**LARS2 – leucine--tRNA ligase, Bos taurus**

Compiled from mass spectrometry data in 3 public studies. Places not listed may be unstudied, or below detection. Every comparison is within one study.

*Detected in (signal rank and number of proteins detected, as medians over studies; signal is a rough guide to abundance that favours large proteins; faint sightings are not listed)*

- kidney: no. 1500 of 5200 (1 study)
- granulosa cells: no. 1800 of 4100 (1 study)

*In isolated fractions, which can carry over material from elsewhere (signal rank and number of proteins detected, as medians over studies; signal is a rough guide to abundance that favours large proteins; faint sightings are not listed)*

- heart, mitochondria: no. 980 of 3500 (1 study)